**BV898_06593 Thioredoxin domain-containing protein, Hypsibius exemplaris [A0A1W0WVX5]**

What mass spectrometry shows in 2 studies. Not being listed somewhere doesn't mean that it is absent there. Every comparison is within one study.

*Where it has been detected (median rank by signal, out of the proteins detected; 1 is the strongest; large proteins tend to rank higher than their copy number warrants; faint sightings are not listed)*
* whole body  #41 of 2000 (1 study)
* whole organism  #570 of 2700 (1 study)

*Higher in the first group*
* whole adult Hypsibius exemplaris tardigrades | 500 Gy gamma irradiation with 18 h recovery vs untreated | 1.5x (n=3)